Sus scrofa coatomer subunit beta (XP_020925190.1)

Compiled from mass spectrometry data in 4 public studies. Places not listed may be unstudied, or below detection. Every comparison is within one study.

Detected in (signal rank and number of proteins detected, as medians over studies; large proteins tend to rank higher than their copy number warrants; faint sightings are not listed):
  maxillary alveolar bone  no. 160 of 430 (1 study)
  mandibular alveolar bone  no. 170 of 400 (1 study)
  muscle satellite cells  no. 580 of 2700 (1 study)
  skeletal muscle (thigh)  no. 870 of 1700 (1 study)
  skeletal muscle (upper arm)  no. 870 of 1600 (1 study)
  skeletal muscle  no. 960 of 1800 (2 studies, 940 to 990)
  heart  no. 1200 of 1700 (1 study)

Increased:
  skeletal muscle of domestic pigs | DMD exon 52 deletion vs wild type, younger than 1 week | 2.2× (n=4)